**RAB5B, small monomeric GTPase, Felis catus**

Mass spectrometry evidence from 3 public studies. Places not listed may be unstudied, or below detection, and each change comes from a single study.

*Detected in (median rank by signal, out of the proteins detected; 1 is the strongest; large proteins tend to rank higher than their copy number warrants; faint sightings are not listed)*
  oocytes; no. 240 of 3200 (1 study)
  blood serum; no. 300 of 1600 (1 study)
  skeletal muscle; no. 1300 of 2100 (1 study)